# fbp1b (Fructose-1,6-bisphosphatase 1) in Danio rerio

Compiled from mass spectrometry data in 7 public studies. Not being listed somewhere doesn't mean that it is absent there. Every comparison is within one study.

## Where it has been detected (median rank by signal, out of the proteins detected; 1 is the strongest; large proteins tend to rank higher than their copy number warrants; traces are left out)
* liver | #46 of 3000 (2 studies, 33 to 60)
* embryo | #460 of 1500 (1 study)
* gut | #310 of 480 (1 study)
* gastrointestinal tract | #660 of 1700 (1 study)
* larval trunk | #1600 of 5700 (1 study)

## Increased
* zebrafish PAC2 embryonic cell line cultured cells | day 28 (late stationary phase) vs day 4 (early exponential phase) | quantified only in day 28 (n=3)